# Rattus norvegicus Ilf3 – Interleukin enhancer-binding factor 3

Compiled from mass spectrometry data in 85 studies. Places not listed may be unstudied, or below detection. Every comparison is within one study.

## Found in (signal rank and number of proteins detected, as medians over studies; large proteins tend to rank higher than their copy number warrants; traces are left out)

• heart primordium | #250 of 7200 (1 study)
• primitive heart tube | #340 of 7100 (1 study)
• INS-1 cells | #320 of 5000 (1 study)
• R28 cells | #320 of 4200 (1 study)
• neurointermediate lobe of pituitary | #520 of 7400 (2 studies, 360 to 690)
• INS-1 832/13 cells | #360 of 3200 (1 study)
• oligodendrocyte precursor cells | #420 of 3400 (1 study)
• skin | #230 of 780 (1 study)
• cardiomyocyte-neuron co-culture | #480 of 2500 (1 study)
• cortical neurons | #580 of 3300 (2 studies, 370 to 780)
• astrocytes | #620 of 3700 (1 study)
• thymus | #640 of 3800 (1 study)
• bone marrow mesenchymal stromal cells | #970 of 7300 (1 study)
• medial amygdala | #800 of 4500 (1 study)
• testis | #660 of 3000 (4 studies, 560 to 1000)
• ependymal cells | #410 of 1100 (1 study)
• NR8383 cells | #1000 of 6000 (1 study)
• spinal cord | #1100 of 6200 (3 studies, 370 to 1500)
• lateral septum | #850 of 3800 (1 study)
• medial prefrontal cortex | #960 of 4500 (1 study)
• atrial cardiomyocytes | #950 of 4400 (1 study)
• spermatids | #990 of 4200 (1 study)
• INS-1E cells | #1200 of 6300 (2 studies, 900 to 1500)
• spleen | #800 of 2600 (1 study)
• cerebellum molecular layer | #1100 of 5100 (1 study)
• spermatocytes | #1100 of 4300 (1 study)
• PC12 cells | #970 of 3600 (3 studies, 900 to 2100)
• right atrium | #1200 of 5700 (1 study)
• prostate | #1000 of 3900 (1 study)
• ovary | #820 of 2400 (1 study)
• left atrium | #1300 of 5600 (1 study)
• C6 cells | #620 of 1300 (1 study)
• retina | #470 of 690 (1 study)
• glomerulus | #1400 of 6200 (1 study)
• heart left ventricle | #1100 of 3400 (3 studies, 910 to 1200)
• heart ventricle | #860 of 2100 (1 study)
• RCS cells | #1100 of 3400 (1 study)
• submandibular gland | #1300 of 4700 (1 study)
• cultured neuronal cells | #1500 of 6300 (1 study)
• frontal cortex | #1500 of 5800 (2 studies, 950 to 2000)
• left ventricle | #1500 of 5400 (1 study)
• nucleus accumbens | #1500 of 5900 (2 studies, 1300 to 1800)
• cardiomyocytes | #1200 of 3500 (4 studies, 560 to 2000)
• right ventricle | #1500 of 5300 (1 study)
• heart | #1400 of 4200 (9 studies, middle half 1300 to 2100)
• lung | #1500 of 5100 (3 studies, 1100 to 1600)
• kidney | #1500 of 5100 (5 studies, 1200 to 2000)
• Sertoli cells | #1500 of 4400 (1 study)
• cerebellar white matter | #1700 of 4900 (1 study)
• kidney tubules | #1900 of 5900 (1 study)
• hippocampus | #1700 of 4600 (8 studies, middle half 1400 to 1800)
• liver | #1600 of 3600 (8 studies, middle half 1500 to 1800)
• brain | #1600 of 3300 (7 studies, 1100 to 2300)
• neocortex | #1800 of 3300 (1 study)
• skeletal muscle | #1900 of 3400 (1 study)
• cerebral cortex | #2300 of 3900 (1 study)

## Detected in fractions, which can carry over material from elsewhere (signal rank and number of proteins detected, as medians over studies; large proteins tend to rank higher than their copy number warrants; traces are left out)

• L6 myoblasts, membranes | #280 of 6200 (1 study)
• spermatids, manchette | #240 of 1700 (1 study)
• INS-1E cells, nucleus | #720 of 9300 (1 study)
• PC12 cells, culture medium | #340 of 1900 (1 study)
• forebrain, nucleus | #240 of 850 (1 study)
• cultured neuronal cells, culture medium | #540 of 2900 (1 study)
• INS-1E cells, membranes | #1000 of 9300 (1 study)
• liver, microsomes | #910 of 5400 (1 study)

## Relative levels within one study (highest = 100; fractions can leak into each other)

• testis 100, spleen 46, brain 29, lung 27, down to skeletal muscle 14
• testis 100, lung 32, kidney 24, skeletal muscle 20
• fractions of INS-1E cells: nucleus 100, membranes 41, whole 26, cytoplasm 5

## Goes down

• 3 days of differentiation vs undifferentiated myoblasts [membrane-enriched fraction of rat L6 myoblast cell line differentiated into myotubes]: 1.4-fold (n=3)
• 7-day myotubes vs undifferentiated myoblasts [membrane-enriched fraction of rat L6 myoblast cell line differentiated into myotubes]: 1.4-fold (n=3)

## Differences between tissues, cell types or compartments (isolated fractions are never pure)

• cytoplasm vs total lysate [Rattus norvegicus INS-1E cells]: 5.9-fold lower (n=3)
• nucleus vs total lysate [Rattus norvegicus INS-1E cells]: 3.6-fold higher (n=3)
• testis vs liver, both fresh frozen [Rattus norvegicus]: 7.6-fold higher (n=4)
• testis vs kidney [Rattus norvegicus]: 4.2-fold higher (n=4)
• testis vs liver [Rattus norvegicus]: 2.9-fold higher (n=3)